Polar metabolites in sweet basil leaves (Ocimum basilicum)

Fresh sweet basil from grocery stores was rinsed, chopped, freeze-dried and ground, and its small polar molecules were profiled by hydrophilic-interaction LC-MS in negative ion mode. The method picks up mostly organic acids, sugar acids, sugars and nucleotides. Basil is rich in caffeic acid esters of tartaric acid, such as chicoric and caftaric acid.

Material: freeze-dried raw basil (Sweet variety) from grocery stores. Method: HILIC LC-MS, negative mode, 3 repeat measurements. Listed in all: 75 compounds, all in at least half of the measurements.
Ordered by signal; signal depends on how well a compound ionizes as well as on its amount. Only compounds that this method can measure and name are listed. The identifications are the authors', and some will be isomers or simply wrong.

| rank | compound | seen in |
| --- | --- | --- |
| 1 | Malic acid | 3/3 |
| 2 | Tartaric acid | 3/3 |
| 3 | Succinic acid | 3/3 |
| 4 | Glucose | 3/3 |
| 5 | Threonic acid | 3/3 |
| 6 | Gluconic acid | 3/3 |
| 7 | Erythronic acid (tentative) | 3/3 |
| 8 | Malonic acid | 3/3 |
| 9 | Pentonic acid (tentative) | 3/3 |
| 10 | Ribonic acid | 3/3 |
| 11 | Galactonic acid | 3/3 |
| 12 | alpha-Ketoglutaramate (tentative) | 3/3 |
| 13 | Arabonic acid or Xylonic acid | 3/3 |
| 14 | 2-Isopropylmalic acid | 3/3 |
| 15 | myo-Inositol | 3/3 |
| 16 | Citramalic acid | 3/3 |
| 17 | 2-Oxoglutaric acid | 3/3 |
| 18 | Sedoheptulose | 3/3 |
| 19 | N-delta-Acetylornithine | 3/3 |
| 20 | Glyceric acid | 3/3 |
| 21 | 3-Hydroxy-3-methylglutaric acid | 3/3 |
| 22 | Shikimic acid | 3/3 |
| 23 | Lyxonic acid | 3/3 |
| 24 | Gulonic acid (tentative) | 3/3 |
| 25 | Glycerophosphoglycerol | 3/3 |
| 26 | 2,3-Dihydroxy-2-methylbutyric acid | 3/3 |
| 27 | 2R,3R-Dihydroxybutyric acid | 3/3 |
| 28 | Allantoic acid | 3/3 |
| 29 | 3-Deoxy-D-manno-octulosonic acid | 3/3 |
| 30 | Fumaric acid | 3/3 |
| 31 | Xylose | 3/3 |
| 32 | 2,6-Dihydroxybenzoic acid | 3/3 |
| 33 | 3-Hydroxyadipic acid | 3/3 |
| 34 | 2-Hydroxyadipic acid | 3/3 |
| 35 | Methylsuccinic acid | 3/3 |
| 36 | Guanosine | 3/3 |
| 37 | Uracil | 3/3 |
| 38 | Allantoin | 3/3 |
| 39 | 2,4-Dihydroxybutyric acid | 3/3 |
| 40 | Galactinol | 3/3 |
| 41 | SQDG 18:3_16:0 | 3/3 |
| 42 | Glycerophosphoinositol (tentative) | 3/3 |
| 43 | 3-Dehydroshikimic acid | 3/3 |
| 44 | Orotic acid | 3/3 |
| 45 | Ribitol | 3/3 |
| 46 | Glucoheptose | 3/3 |
| 47 | Melilotoside | 3/3 |
| 48 | 4-Pyridoxic acid | 3/3 |
| 49 | Glutaric acid | 3/3 |
| 50 | Tartronic acid | 3/3 |
| 51 | Glucuronic acid | 3/3 |
| 52 | Salicylic acid | 3/3 |
| 53 | N-Acetylaspartic acid | 3/3 |
| 54 | Ribose | 3/3 |
| 55 | UMP | 3/3 |
| 56 | Arabitol or Xylitol | 3/3 |
| 57 | 3-Hydroxysuberic acid | 3/3 |
| 58 | Ribulose or Xylulose | 3/3 |
| 59 | Glucose 6-phosphate | 3/3 |
| 60 | Maleic acid | 3/3 |
| 61 | 3-Hydroxyisobutyric acid | 3/3 |
| 62 | Glucosamine 6-phosphate | 3/3 |
| 63 | Dehydroascorbic acid | 3/3 |
| 64 | 3-Methylglutaric acid or 2-Methylglutaric acid | 3/3 |
| 65 | 3-Methyl-2-oxobutanoic acid | 3/3 |
| 66 | UDP-glucose | 3/3 |
| 67 | 3-Methylglutaconic acid | 3/3 |
| 68 | Orotidine | 3/3 |
| 69 | 4-Hydroxybutyric acid | 3/3 |
| 70 | Dihydroorotic acid | 3/3 |
| 71 | N-Acetylglucosamine 6-phosphate | 3/3 |
| 72 | Galactose 1-phosphate | 3/3 |
| 73 | UDP-N-acetylglucosamine or UDP-N-acetylgalactosamine | 3/3 |
| 74 | UDP-galactose | 3/3 |
| 75 | N2-Acetyllysine | 2/3 |

Malic and tartaric acids lead the list; free tartaric acid may partly come from the caffeoyl-tartaric esters typical of basil. Shikimic and 3-dehydroshikimic acid, precursors of the aromatic amino acids and phenolics, are present, as is the sulfolipid SQDG 18:3_16:0, a component of chloroplast thylakoid membranes consistent with leaf tissue. Sedoheptulose, linked to the pentose phosphate pathway and the Calvin cycle, is also detected.